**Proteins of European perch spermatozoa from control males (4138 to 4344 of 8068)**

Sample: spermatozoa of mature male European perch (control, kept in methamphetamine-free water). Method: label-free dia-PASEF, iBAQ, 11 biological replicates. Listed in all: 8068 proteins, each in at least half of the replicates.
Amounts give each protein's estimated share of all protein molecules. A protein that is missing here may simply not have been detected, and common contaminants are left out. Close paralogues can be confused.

| gene | protein name | share (ppm) |
| --- | --- | --- |
| PFLUV_G00050290 | Contactin 2 | 4.7 |
| EPR50_G00172830 | MADS-box domain-containing protein | 4.7 |
| EPR50_G00187330 | MAP7 domain-containing protein | 4.7 |
| PFLUV_G00042930 | RING-type E3 ubiquitin transferase | 4.7 |
| PFLUV_G00081090 | Microtubule-actin cross-linking factor 1-like | 4.7 |
| PFLUV_G00157750 | BAT2 N-terminal domain-containing protein | 4.7 |
| EPR50_G00092690 | C2H2-type domain-containing protein | 4.7 |
| PFLUV_G00068530 | NTR domain-containing protein | 4.7 |
| PFLUV_G00130270 | Dihydropyrimidine dehydrogenase | 4.7 |
| EPR50_G00130700 | LIM/homeobox protein Lhx8-like | 4.7 |
| EPR50_G00215100 | Netrin-1 | 4.7 |
| PFLUV_G00130510 | Myosin-7 | 4.7 |
| PFLUV_G00235970 | Bridge-like lipid transfer protein family member 1 C-terminal domain-containing protein | 4.7 |
| PFLUV_G00017810 | BCAS3 microtubule associated cell migration factor | 4.7 |
| EPR50_G00151910 | Collagen IV NC1 domain-containing protein | 4.7 |
| PFLUV_G00217970 | HMG box domain-containing protein | 4.7 |
| EPR50_G00198490 | IRS-type PTB domain-containing protein | 4.7 |
| EPR50_G00031870 | Collagen IV NC1 domain-containing protein | 4.7 |
| PFLUV_G00138840 | Uncharacterized protein | 4.7 |
| PFLUV_G00006380 | BHLH domain-containing protein | 4.7 |
| PFLUV_G00144170 | Unconventional myosin-X-like | 4.7 |
| PFLUV_G00187420 | Serpin domain-containing protein | 4.7 |
| PFLUV_G00236380 | FCS-type domain-containing protein | 4.7 |
| EPR50_G00155470 | NACHT domain-containing protein | 4.7 |
| PFLUV_G00015410 | B30.2/SPRY domain-containing protein | 4.7 |
| PFLUV_G00167140 | Galactose-3-O-sulfotransferase 3 | 4.7 |
| PFLUV_G00081480 | BHLH domain-containing protein | 4.7 |
| PFLUV_G00267760 | DH domain-containing protein | 4.7 |
| PFLUV_G00116310 | Actin filament-associated protein 1-like 1 | 4.7 |
| PFLUV_G00077620 | C2H2-type domain-containing protein | 4.7 |
| PFLUV_G00241630 | PDZ domain-containing protein | 4.7 |
| PFLUV_G00071730 | DNA excision repair protein ERCC-8 | 4.7 |
| PFLUV_G00275460 | TTF-type domain-containing protein | 4.7 |
| EPR50_G00119560 | SOWAHA-C winged helix-turn-helix domain-containing protein | 4.7 |
| PFLUV_G00231800 | ELK domain-containing protein | 4.7 |
| PFLUV_G00152420 | Transcription factor HIVEP3-like | 4.7 |
| EPR50_G00182540 | USP domain-containing protein | 4.7 |
| PFLUV_G00201780 | Ciliogenesis and planar polarity effector 1 | 4.7 |
| EPR50_G00131650 | Actin interacting protein 3-like C-terminal domain-containing protein | 4.7 |
| PFLUV_G00058700 | [histone H3]-lysine(4) N-methyltransferase | 4.7 |
| EPR50_G00085510 | protein-serine/threonine phosphatase | 4.7 |
| EPR50_G00070810 | Peptidase S8/S53 domain-containing protein | 4.7 |
| EPR50_G00154540 | VLIG-type G domain-containing protein | 4.6 |
| EPR50_G00181830 | Neuregulin C-terminal domain-containing protein | 4.6 |
| PFLUV_G00005190 | IF rod domain-containing protein | 4.6 |
| EPR50_G00053710 | Coiled-coil domain-containing protein 158 | 4.6 |
| PFLUV_G00003000 | C3H1-type domain-containing protein | 4.6 |
| PFLUV_G00211350 | Ig-like domain-containing protein | 4.6 |
| PFLUV_G00256580 | FAM69 protein-kinase domain-containing protein | 4.6 |
| PFLUV_G00134850 | Cyclin N-terminal domain-containing protein | 4.6 |
| EPR50_G00129030 | Phosphodiesterase | 4.6 |
| PFLUV_G00000960 | Peroxisomal ATPase PEX6 | 4.6 |
| PFLUV_G00085260 | RING-type E3 ubiquitin transferase | 4.6 |
| PFLUV_G00191360 | FH2 domain-containing protein | 4.6 |
| EPR50_G00106190 | IF rod domain-containing protein | 4.6 |
| PFLUV_G00002800 | Hexokinase-1 | 4.6 |
| EPR50_G00113180 | Myosin tail domain-containing protein | 4.6 |
| PFLUV_G00131830 | t-SNARE coiled-coil homology domain-containing protein | 4.6 |
| PFLUV_G00244660 | DUF4472 domain-containing protein | 4.6 |
| EPR50_G00225890 | UBX domain-containing protein | 4.6 |
| EPR50_G00030670 | Myosin VIIAa | 4.6 |
| EPR50_G00076990 | adenylate cyclase | 4.6 |
| EPR50_G00163620 | HMG box domain-containing protein | 4.6 |
| EPR50_G00157210 | Uncharacterized protein | 4.6 |
| PFLUV_G00238450 | VWFA domain-containing protein | 4.6 |
| PFLUV_G00165740 | DNA-directed RNA polymerase subunit | 4.6 |
| PFLUV_G00129930 | Fibronectin type-III domain-containing protein | 4.6 |
| PFLUV_G00245810 | Pentraxin (PTX) domain-containing protein | 4.6 |
| PFLUV_G00121480 | DNA helicase | 4.6 |
| EPR50_G00161920 | Fork-head domain-containing protein | 4.6 |
| PFLUV_G00137280 | Anaphase-promoting complex subunit 4-like WD40 domain-containing protein | 4.6 |
| PFLUV_G00083720 | C2H2-type domain-containing protein | 4.6 |
| EPR50_G00138780 | Schwannomin interacting protein 1 C-terminal domain-containing protein | 4.6 |
| PFLUV_G00002450 | Calpain-3 | 4.6 |
| EPR50_G00014890 | RecF/RecN/SMC N-terminal domain-containing protein | 4.6 |
| EPR50_G00034320 | SH3 domain-containing protein | 4.6 |
| EPR50_G00204900 | Tyrosine-protein kinase receptor | 4.6 |
| EPR50_G00130200 | Protein arginine N-methyltransferase 5 | 4.6 |
| EPR50_G00182920 | K Homology domain-containing protein | 4.6 |
| PFLUV_G00228340 | THAP domain-containing protein 1 | 4.6 |
| EPR50_G00123760 | PIPK domain-containing protein | 4.6 |
| PFLUV_G00235790 | BSD domain-containing protein | 4.6 |
| EPR50_G00006790 | C2H2-type domain-containing protein | 4.6 |
| EPR50_G00084040 | NEDD4-binding protein 1 | 4.6 |
| EPR50_G00104130 | ABC transporter domain-containing protein | 4.6 |
| EPR50_G00041640 | PAS domain-containing protein | 4.6 |
| PFLUV_G00156140 | C2H2-type domain-containing protein | 4.6 |
| PFLUV_G00067800 | alpha-1,2-Mannosidase | 4.6 |
| PFLUV_G00055240 | SEC7 domain-containing protein | 4.6 |
| PFLUV_G00009230 | Slit homolog 2 (Drosophila) | 4.6 |
| PFLUV_G00075370 | Uncharacterized protein | 4.6 |
| EPR50_G00235030 | Fibronectin type-III domain-containing protein | 4.6 |
| EPR50_G00169120 | Netrin receptor UNC5 | 4.6 |
| PFLUV_G00001240 | Arginine-hydroxylase NDUFAF5, mitochondrial | 4.6 |
| PFLUV_G00176830 | Uncharacterized protein | 4.6 |
| EPR50_G00062430 | Ig-like domain-containing protein | 4.6 |
| PFLUV_G00055800 | Immunoglobulin superfamily member 22 | 4.6 |
| PFLUV_G00061710 | Inactive polyglycylase TTLL10 | 4.6 |
| PFLUV_G00015760 | Uncharacterized protein | 4.6 |
| PFLUV_G00111890 | Histone-lysine N-methyltransferase, H3 lysine-79 specific | 4.6 |
| PFLUV_G00242260 | Ig-like domain-containing protein | 4.6 |
| EPR50_G00151920 | DUF676 domain-containing protein | 4.6 |
| EPR50_G00066480 | Anti-proliferative protein domain-containing protein | 4.6 |
| PFLUV_G00104710 | Fanconi anaemia group A protein N-terminal domain-containing protein | 4.6 |
| PFLUV_G00015090 | NACHT domain-containing protein | 4.6 |
| PFLUV_G00111480 | MOB kinase activator 3C | 4.6 |
| PFLUV_G00146210 | Collagen IV NC1 domain-containing protein | 4.6 |
| EPR50_G00041190 | Uncharacterized protein | 4.6 |
| EPR50_G00091320 | Adrenomedullin | 4.5 |
| EPR50_G00183810 | EMI domain-containing protein | 4.5 |
| PFLUV_G00004420 | Fascin domain-containing protein | 4.5 |
| PFLUV_G00047640 | PPM-type phosphatase domain-containing protein | 4.5 |
| EPR50_G00172730 | G protein-coupled receptor kinase | 4.5 |
| PFLUV_G00091090 | non-specific serine/threonine protein kinase | 4.5 |
| EPR50_G00157750 | Cytochrome P450 2K1-like | 4.5 |
| EPR50_G00194760 | E3 ubiquitin-protein ligase TRIM39-like | 4.5 |
| EPR50_G00015660 | Rab-GAP TBC domain-containing protein | 4.5 |
| EPR50_G00052130 | Leucine zipper tumor suppressor 3 | 4.5 |
| EPR50_G00020170 | Ion transport domain-containing protein | 4.5 |
| PFLUV_G00247800 | B30.2/SPRY domain-containing protein | 4.5 |
| PFLUV_G00262990 | Protein phosphatase 1 regulatory subunit | 4.5 |
| EPR50_G00039280 | Uncharacterized protein | 4.5 |
| PFLUV_G00269620 | Fibronectin type-III domain-containing protein | 4.5 |
| PFLUV_G00007720 | VHS domain-containing protein | 4.5 |
| PFLUV_G00045050 | PGC-1 and ERR-induced regulator in muscle protein 1 | 4.5 |
| PFLUV_G00152080 | Alpha-1,3-mannosyl-glycoprotein 2-beta-N-acetylglucosaminyltransferase | 4.5 |
| PFLUV_G00078770 | NADP-dependent malic enzyme | 4.5 |
| EPR50_G00017840 | Synaptopodin 2b | 4.5 |
| PFLUV_G00022370 | Uncharacterized protein | 4.5 |
| EPR50_G00057140 | Protein FAM13C | 4.5 |
| PFLUV_G00116200 | Kinesin-like protein KIF1A | 4.5 |
| PFLUV_G00220680 | Ewings tumor-associated antigen 1 | 4.5 |
| PFLUV_G00070190 | Ankyrin repeat domain-containing protein | 4.5 |
| EPR50_G00186210 | non-specific serine/threonine protein kinase | 4.5 |
| EPR50_G00199670 | Lipoxygenase domain-containing protein | 4.5 |
| EPR50_G00168930 | Coronin | 4.5 |
| PFLUV_G00139190 | Gelsolin-like domain-containing protein | 4.5 |
| PFLUV_G00059530 | Neugrin | 4.5 |
| PFLUV_G00044450 | F-box domain-containing protein | 4.5 |
| PFLUV_G00111990 | Dual specificity mitogen-activated protein kinase kinase 2 | 4.5 |
| PFLUV_G00011630 | Protein disulfide-isomerase | 4.5 |
| PFLUV_G00188860 | CAP-Gly domain-containing protein | 4.5 |
| PFLUV_G00115470 | Protein kinase domain-containing protein | 4.5 |
| EPR50_G00244670 | SAM domain-containing protein | 4.5 |
| PFLUV_G00254070 | DNA endonuclease RBBP8 | 4.5 |
| PFLUV_G00157860 | Rad21/Rec8-like protein N-terminal domain-containing protein | 4.5 |
| PFLUV_G00164530 | Calx-beta domain-containing protein | 4.5 |
| EPR50_G00188630 | t-SNARE coiled-coil homology domain-containing protein | 4.5 |
| PFLUV_G00242730 | Pseudouridine synthase I TruA alpha/beta domain-containing protein | 4.5 |
| PFLUV_G00172260 | Calpain 15 | 4.5 |
| PFLUV_G00238110 | C2H2-type domain-containing protein | 4.5 |
| EPR50_G00160500 | C2H2-type domain-containing protein | 4.5 |
| EPR50_G00192300 | Kinesin motor domain-containing protein | 4.5 |
| EPR50_G00080540 | Laminin subunit beta-2-like | 4.5 |
| EPR50_G00188400 | AAA+ ATPase domain-containing protein | 4.5 |
| EPR50_G00130720 | Microtubule-associated protein | 4.5 |
| PFLUV_G00002790 | Myomesin 2a | 4.5 |
| PFLUV_G00008960 | Paired domain-containing protein | 4.5 |
| EPR50_G00114730 | tryptophan--tRNA ligase | 4.5 |
| EPR50_G00058890 | Cyclic AMP-responsive element-binding protein 3-like protein 4 | 4.5 |
| PFLUV_G00010840 | PH domain-containing protein | 4.5 |
| PFLUV_G00042950 | Small monomeric GTPase | 4.5 |
| EPR50_G00235930 | Retinitis pigmentosa GTPase regulator b | 4.5 |
| PFLUV_G00116620 | Membrane-organizing extension spike protein | 4.5 |
| EPR50_G00119660 | C2H2-type domain-containing protein | 4.5 |
| PFLUV_G00205860 | Hyaluronan and proteoglycan link protein 1 | 4.5 |
| PFLUV_G00105800 | Nardilysin | 4.5 |
| PFLUV_G00176730 | adenylate cyclase | 4.5 |
| PFLUV_G00188050 | PPM-type phosphatase domain-containing protein | 4.5 |
| EPR50_G00227260 | BCLAF1 and THRAP3 family member 3 | 4.5 |
| PFLUV_G00218480 | non-specific serine/threonine protein kinase | 4.5 |
| EPR50_G00065320 | Uncharacterized protein | 4.5 |
| EPR50_G00135200 | Phosphatidylinositol-3-phosphate phosphatase | 4.5 |
| EPR50_G00028420 | C3/C5 convertase | 4.5 |
| PFLUV_G00093080 | THAP-type domain-containing protein | 4.5 |
| PFLUV_G00242030 | Helicase ATP-binding domain-containing protein | 4.5 |
| EPR50_G00094700 | DUF4592 domain-containing protein | 4.5 |
| PFLUV_G00022680 | Galaxin | 4.5 |
| PFLUV_G00263120 | EF-hand domain-containing protein | 4.5 |
| PFLUV_G00231660 | Uncharacterized protein | 4.5 |
| PFLUV_G00182680 | 4-aminobutyrate aminotransferase, mitochondrial | 4.5 |
| EPR50_G00098210 | SHC-transforming protein 2 | 4.4 |
| PFLUV_G00241000 | F-box domain-containing protein | 4.4 |
| PFLUV_G00183310 | FIP-RBD domain-containing protein | 4.4 |
| PFLUV_G00145800 | BTB domain-containing protein | 4.4 |
| EPR50_G00195240 | Wiskott-Aldrich syndrome protein family member | 4.4 |
| PFLUV_G00024060 | Rho GTPase-activating protein 32-like | 4.4 |
| EPR50_G00241430 | MBD domain-containing protein | 4.4 |
| EPR50_G00067860 | Protein kinase domain-containing protein | 4.4 |
| PFLUV_G00012390 | PDZ domain-containing protein | 4.4 |
| PFLUV_G00108830 | AT-rich interactive domain-containing protein 3 | 4.4 |
| EPR50_G00109370 | FH2 domain-containing protein | 4.4 |
| EPR50_G00107980 | Dedicator of cytokinesis protein 2 | 4.4 |
| PFLUV_G00057990 | ETS domain-containing protein | 4.4 |
| EPR50_G00067480 | WH2 domain-containing protein | 4.4 |
| PFLUV_G00169500 | TIR domain-containing protein | 4.4 |
| PFLUV_G00012590 | C3H1-type domain-containing protein | 4.4 |
| PFLUV_G00058120 | AAA+ ATPase domain-containing protein | 4.4 |
| EPR50_G00050350 | BTB domain-containing protein | 4.4 |
| PFLUV_G00086430 | Uncharacterized protein | 4.4 |
| EPR50_G00232830 | Dynein axonemal intermediate chain 7 | 4.4 |
| PFLUV_G00171600 | Acyltransferase | 4.4 |
| EPR50_G00209310 | KASH domain-containing protein | 4.4 |
| EPR50_G00068390 | Plectin/eS10 N-terminal domain-containing protein | 4.4 |
| PFLUV_G00259250 | SH3 domain-containing protein | 4.4 |
| PFLUV_G00067770 | SH3 domain-containing protein | 4.4 |
| PFLUV_G00066260 | GRIP domain-containing protein | 4.4 |